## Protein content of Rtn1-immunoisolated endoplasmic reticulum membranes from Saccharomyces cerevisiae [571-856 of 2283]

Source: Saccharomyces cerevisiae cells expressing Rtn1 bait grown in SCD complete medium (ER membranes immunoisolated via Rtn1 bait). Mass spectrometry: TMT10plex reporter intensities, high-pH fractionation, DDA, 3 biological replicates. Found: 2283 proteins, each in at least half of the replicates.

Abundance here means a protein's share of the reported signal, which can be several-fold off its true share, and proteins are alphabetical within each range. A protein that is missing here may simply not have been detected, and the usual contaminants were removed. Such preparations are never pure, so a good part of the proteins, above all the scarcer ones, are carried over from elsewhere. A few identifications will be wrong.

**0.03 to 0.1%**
ACS2 [P52910]: annotated in: cytoplasm and nucleus; ADR1 [P07248]: annotated in: nucleus; AGP2 [P38090]: annotated in: membrane; AIM36 [Q03798]: annotated in: mitochondrion; AIM44 [Q99299]: annotated in: bud neck; AKR2 [Q12013]: annotated in: membrane; APL6 [P46682]: annotated in: Golgi and cytoplasmic vesicle; ARB1 [P40024]: annotated in: cytoplasm and nucleus; ARF2 [P19146]: annotated in: Golgi; ARG5,6 [Q01217]: annotated in: mitochondrion; ATH1 [P48016]: annotated in: membrane and vacuole; ATP7 [P30902]: annotated in: mitochondrion; AXL2 [P38928]: annotated in: cell membrane; CCC2 [P38995]: annotated in: Golgi; CCR4 [P31384]: annotated in: cytoplasm and nucleus; CDC25 [P04821]: annotated in: membrane; CDC50 [P25656]: annotated in: Golgi and late endosome membrane; CDC53 [Q12018]: annotated in: cytoplasm and nucleus; CHD1 [P32657]: annotated in: nucleus; COG6 [P53959]: annotated in: Golgi; COG8 [Q04632]: annotated in: Golgi; COX5B [P00425]: annotated in: mitochondrion; COX6 [P00427]: annotated in: mitochondrion.
CSC1 [Q06538]: annotated in: membrane; CSF1 [Q12150]: annotated in: cell membrane and endoplasmic reticulum; CSG2 [P35206]: annotated in: endoplasmic reticulum; CYR1 [P08678]; CYT2 [Q00873]: annotated in: mitochondrion; DHH1 [P39517]: annotated in: cytoplasm and p-body; DLD1 [P32891]: annotated in: mitochondrion; DOP1 [Q03921]: annotated in: Golgi; DSC3 [Q12015]: annotated in: endoplasmic reticulum; EFR3 [Q03653]; EMC3 [P36039]: annotated in: endoplasmic reticulum; ENP1 [P38333]: annotated in: cytoplasm and nucleus; ERV2 [Q12284]: annotated in: endoplasmic reticulum; EXO84 [P38261]: annotated in: cytoplasmic vesicle and secretory vesicle; FAA1 [P30624]: annotated in: lipid droplet and cell membrane; FAB1 [P34756]: annotated in: vacuole and endosome membrane; FAR3 [P46671]: annotated in: endoplasmic reticulum; FCY2 [P17064]: annotated in: membrane; FET4 [P40988]: annotated in: membrane; FMP52 [P40008]: annotated in: mitochondrion; FPS1 [P23900]: annotated in: membrane; FRA1 [Q07825]: annotated in: cytoplasm; GAL11 [P19659]: annotated in: nucleus.
GAP1 [P19145]: annotated in: cell membrane and endoplasmic reticulum; GCD2 [P12754]: annotated in: cytoplasm and cytosol; GCD6 [P32501]: annotated in: cytoplasm and cytosol; GCD7 [P32502]: annotated in: cytoplasm and cytosol; GGC1 [P38988]: annotated in: mitochondrion; GIN4 [Q12263]: annotated in: cytoplasm and bud neck; GNT1 [Q12096]: annotated in: Golgi and vacuole; GPI10 [P30777]: annotated in: endoplasmic reticulum; GPR1 [Q12361]: annotated in: cell membrane; GSC2 [P40989]: annotated in: membrane; GTB1 [Q04924]: annotated in: endoplasmic reticulum; GYP5 [Q12344]: annotated in: cytoplasm and bud; HMG1 [P12683]: annotated in: endoplasmic reticulum and nucleus; HSC82 [P15108]: annotated in: cytoplasm and mitochondrion; HXT7 [P39004]: annotated in: membrane; IFA38 [P38286]: annotated in: endoplasmic reticulum; IRA1 [P18963]: annotated in: cytoplasm; ITR2 [P30606]: annotated in: cell membrane; IZH2 [Q12442]: annotated in: membrane; KCH1 [P47114]: annotated in: vacuole and cell membrane; KHA1 [P40309]: annotated in: membrane; MCM4 [P30665]: annotated in: nucleus; MDM1 [Q01846]: annotated in: cytoplasm.
MIC27 [P50945]: annotated in: mitochondrion; MIC60 [P36112]: annotated in: mitochondrion; MKT1 [P40850]: annotated in: cytoplasm and cytosol; MLP1 [Q02455]: annotated in: nucleus and nuclear pore complex; MLP2 [P40457]: annotated in: nucleus and cytoplasm; MPD2 [Q99316]: annotated in: endoplasmic reticulum; MRH1 [Q12117]: annotated in: cell membrane and mitochondrion; MRL1 [Q06815]: annotated in: Golgi and endosome membrane; MSC1 [Q03104]; MYO4 [P32492]: annotated in: bud; NMA111 [P53920]: annotated in: nucleus; NOG2 [P53742]: annotated in: nucleus and nucleolus; NOP7 [P53261]: annotated in: nucleus and nucleolus; NPA3 [P47122]: annotated in: cytoplasm; NUP145 [P49687]: annotated in: nucleus and nuclear pore complex; NUP170 [P38181]: annotated in: nucleus and nuclear pore complex; NUP84 [P52891]: annotated in: nucleus and nuclear pore complex; NYV1 [Q12255]: annotated in: vacuole; OM14 [P38325]: annotated in: mitochondrion; OM45 [P16547]: annotated in: mitochondrion; ORM1 [P53224]: annotated in: endoplasmic reticulum; OSH7 [P38755]: annotated in: cytoplasm and cell membrane; OST5 [Q92316]: annotated in: endoplasmic reticulum.
OXP1 [P28273]: annotated in: cytoplasm; PAM16 [P42949]: annotated in: mitochondrion; PAM17 [P36147]: annotated in: mitochondrion; PAT1 [P25644]: annotated in: cytoplasm and nucleus; PDI1 [P17967]: annotated in: endoplasmic reticulum; PDR15 [Q04182]: annotated in: membrane; PEP3 [P27801]: annotated in: vacuole; PER33 [Q12144]: annotated in: endoplasmic reticulum and nucleus; PET10 [P36139]: annotated in: lipid droplet and membrane; PEX22 [P39718]: annotated in: peroxisome; PEX3 [P28795]: annotated in: peroxisome; PEX31 [P53203]: annotated in: peroxisome; PFA4 [Q12006]: annotated in: endoplasmic reticulum; PGA3 [Q12746]: annotated in: cell membrane and endoplasmic reticulum; PHO87 [P25360]: annotated in: membrane; PHO90 [P39535]: annotated in: membrane; PMT5 [P52867]: annotated in: endoplasmic reticulum; POM34 [Q12445]: annotated in: nucleus and nuclear pore complex; PRS5 [Q12265]: annotated in: cytoplasm; PSK1 [P31374]: annotated in: cytoplasm; PUF3 [Q07807]: annotated in: mitochondrion and cytoplasm; RER2 [P35196]: annotated in: endoplasmic reticulum; RFC1 [P38630]: annotated in: nucleus.
RFT1 [P38206]: annotated in: endoplasmic reticulum; RGD2 [P43556]; RHO1 [P06780]: annotated in: cell membrane and endosome membrane; RHO3 [Q00245]: annotated in: cell membrane; RHO5 [P53879]: annotated in: membrane and mitochondrion; RPA135 [P22138]: annotated in: nucleus and nucleolus; RPO31 [P04051]: annotated in: nucleus; RPS24A [P0CX31]: annotated in: cytoplasm; RPT1 [P33299]: annotated in: cytoplasm and nucleus; RPT2 [P40327]: annotated in: cytoplasm and nucleus; RPT5 [P33297]: annotated in: cytoplasm and nucleus; RRP3 [P38712]: annotated in: nucleus; RSR1 [P13856]: annotated in: cell membrane; RVB1 [Q03940]: annotated in: nucleus; RVB2 [Q12464]: annotated in: nucleus and nucleoplasm; RVS167 [P39743]: annotated in: cytoplasm and cytoskeleton; SAC6 [P32599]; SCO2 [P38072]: annotated in: mitochondrion; SCS22 [Q6Q595]: annotated in: membrane; SCY1 [P53009]; SDA1 [P53313]: annotated in: nucleus and nucleolus; SEC15 [P22224]: annotated in: cytoplasm and cell membrane; SEC8 [P32855]: annotated in: cytoplasm and cell membrane.
SEN1 [Q00416]: annotated in: nucleus; SFT1 [P43682]: annotated in: Golgi; SGD1 [Q06132]: annotated in: nucleus and nucleolus; SHS1 [Q07657]: annotated in: membrane and bud neck; SKN1 [P33336]: annotated in: membrane; SKT5 [P34226]: annotated in: cell membrane; SLA2 [P33338]: annotated in: cell membrane and cytoplasm; SMC2 [P38989]: annotated in: nucleus and cytoplasm; SMC3 [P47037]: annotated in: nucleus and chromosome; SMC4 [Q12267]: annotated in: nucleus and cytoplasm; SNF2 [P22082]: annotated in: nucleus; SNF7 [P39929]: annotated in: cytoplasm and endosome membrane; SNL1 [P40548]: annotated in: endoplasmic reticulum and nucleus; SPT23 [P35210]; SRF1 [Q12516]: annotated in: membrane; SRP1 [Q02821]: annotated in: cytoplasm and perinuclear region; SRP101 [P32916]: annotated in: endoplasmic reticulum; SRV2 [P17555]: annotated in: cytoplasm and cytoskeleton; SRY1 [P36007]; SSA2 [P10592]: annotated in: cytoplasm and secreted; SSO1 [P32867]: annotated in: membrane; STU2 [P46675]: annotated in: cytoplasm and cytoskeleton; SUA7 [P29055]: annotated in: nucleus.
SUP45 [P12385]: annotated in: cytoplasm; TAZ1 [Q06510]: annotated in: mitochondrion; TIF35 [Q04067]: annotated in: cytoplasm; TIM44 [Q01852]: annotated in: mitochondrion; TIM54 [P47045]: annotated in: mitochondrion; TMS1 [Q12116]: annotated in: membrane; TOM5 [P80967]: annotated in: mitochondrion; TOR1 [P35169]: annotated in: cell membrane and vacuole; TPO4 [Q12256]: annotated in: cell membrane; TRA1 [P38811]: annotated in: nucleus; TRM1 [P15565]: annotated in: mitochondrion and nucleus; TSC13 [Q99190]: annotated in: endoplasmic reticulum; TVP38 [P36164]: annotated in: Golgi; VBA1 [Q04301]: annotated in: vacuole; VID27 [P40157]: annotated in: cytoplasm; VNX1 [P42839]: annotated in: vacuole; VPS21 [P36017]: annotated in: endosome membrane and mitochondrion; XRN1 [P22147]: annotated in: cytoplasm and perinuclear region; YCL012C [Q8J0M4]; YCR061W [P25639]: annotated in: membrane; YEL043W [P32618]; YFR006W [P43590]: annotated in: membrane; YGL108C [P53139]: annotated in: cytoplasm and cytosol.
YHR078W [P38799]: annotated in: membrane; YIF1 [P53845]: annotated in: endoplasmic reticulum and Golgi; YIP3 [P53633]: annotated in: Golgi and peroxisome; YIP5 [P53108]: annotated in: membrane; YJR015W [P47090]: annotated in: endoplasmic reticulum; YKL063C [P35725]; YMC2 [P38087]: annotated in: mitochondrion; YOS9 [Q99220]: annotated in: endoplasmic reticulum; YPR063C [Q12160]: annotated in: endoplasmic reticulum; YPR114W [Q06107]: annotated in: endoplasmic reticulum; YPT32 [P51996]: annotated in: Golgi; ZRG17 [P53735]: annotated in: endoplasmic reticulum; ZRT2 [Q12436]: annotated in: membrane.

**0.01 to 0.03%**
ALG7 [P07286]: annotated in: endoplasmic reticulum; AMS1 [P22855]: annotated in: vacuole; ASI1 [P54074]: annotated in: nucleus; ASI3 [P53983]: annotated in: nucleus; ATP3 [P38077]: annotated in: mitochondrion; AVT3 [P36062]: annotated in: vacuole; BEM3 [P32873]: annotated in: cytoplasm; BOI1 [P38041]: annotated in: bud and bud neck; BUD3 [P25558]; BUD9 [P53226]: annotated in: cell membrane and bud neck.
CCT6 [P39079]: annotated in: cytoplasm; CDC42 [P19073]: annotated in: cell membrane; COX20 [Q04935]: annotated in: mitochondrion; CSR1 [Q06705]: annotated in: cytoplasm and microsome; CTR9 [P89105]: annotated in: nucleus and nucleoplasm; DGA1 [Q08650]: annotated in: lipid droplet and endoplasmic reticulum; ECM3 [Q99252]: annotated in: endoplasmic reticulum; EHT1 [P38295]; EOS1 [P53938]: annotated in: endoplasmic reticulum; EPT1 [P22140]: annotated in: Golgi.
FMP45 [Q07651]: annotated in: cell membrane; FRT1 [Q99332]: annotated in: endoplasmic reticulum; GCS1 [P35197]: annotated in: cytoplasm and mitochondrion; GEA2 [P39993]: annotated in: cytoplasm and cytosol; GGA1 [Q06336]: annotated in: Golgi; GMC1 [Q04399]; HXT3 [P32466]: annotated in: membrane; ICE2 [P40499]: annotated in: endoplasmic reticulum; IMH1 [Q06704]: annotated in: cytoplasm and Golgi; INP53 [Q12271]: annotated in: cytoplasm.
KAP95 [Q06142]: annotated in: cytoplasm and nucleus; KEL1 [P38853]; KIN2 [P13186]: annotated in: cytoplasm and cell membrane; LTE1 [P07866]: annotated in: cytoplasm and bud; MCM6 [P53091]: annotated in: nucleus; MDL1 [P33310]: annotated in: mitochondrion; MET10 [P39692]; MET3 [P08536]: annotated in: cytoplasm; MGR1 [P25573]: annotated in: mitochondrion; MIR1 [P23641]: annotated in: mitochondrion.
MPS2 [P53159]: annotated in: nucleus and cytoplasm; MSH6 [Q03834]: annotated in: nucleus; MSS51 [P32335]: annotated in: mitochondrion; NBA1 [Q08229]: annotated in: bud neck and cytoplasm; NUG1 [P40010]: annotated in: nucleus; NUP133 [P36161]: annotated in: nucleus and nuclear pore complex; NUT1 [P53114]: annotated in: nucleus; OST6 [Q03723]: annotated in: endoplasmic reticulum; PER1 [P25625]: annotated in: endoplasmic reticulum; PHO81 [P17442]: annotated in: cytoplasm and nucleus.
PLB1 [P39105]: annotated in: cell membrane; QDR2 [P40474]: annotated in: cell membrane; RIA1 [P53893]: annotated in: cytoplasm; RNR1 [P21524]: annotated in: cytoplasm; RPL21A [Q02753]: annotated in: cytoplasm; RPL23A [P0CX41]: annotated in: cytoplasm; RPT3 [P33298]: annotated in: cytoplasm and nucleus; SDH2 [P21801]: annotated in: mitochondrion; SEC24 [P40482]: annotated in: cytoplasm and cytoplasmic vesicle; SEC31 [P38968]: annotated in: cytoplasmic vesicle and copii-coated vesicle membrane.
SHE4 [P51534]: annotated in: cytoplasm; SHO1 [P40073]: annotated in: cell membrane and bud; SKG1 [P36169]: annotated in: cell membrane and bud membrane; SKY1 [Q03656]; SMF1 [P38925]: annotated in: cell membrane; SNG1 [P46950]: annotated in: membrane; SPB1 [P25582]: annotated in: nucleus and nucleolus; SPT15 [P13393]: annotated in: nucleus; SRC1 [Q03707]: annotated in: nucleus; SSH4 [P32343]: annotated in: vacuole and endosome membrane.
STE24 [P47154]: annotated in: endoplasmic reticulum; SWH1 [P35845]: annotated in: Golgi and nucleus; SWI3 [P32591]: annotated in: nucleus; SYP1 [P25623]: annotated in: bud neck; TGL4 [P36165]: annotated in: lipid droplet; TUF1 [P02992]: annotated in: mitochondrion; UBP2 [Q01476]; UBP3 [Q01477]; UTP10 [P42945]: annotated in: nucleus and nucleolus; VAM3 [Q12241]: annotated in: vacuole.
VPS54 [Q12071]: annotated in: Golgi and endosome membrane; VPS62 [P53285]: annotated in: membrane; YGR130C [P53278]; YIP4 [P53093]: annotated in: Golgi; YLR419W [Q06698]: annotated in: cytoplasm; YME2 [P32843]: annotated in: mitochondrion; YMR155W [Q03795]: annotated in: membrane; YND1 [P40009]: annotated in: Golgi and membrane; ZPR1 [P53303]: annotated in: cytoplasm and nucleus.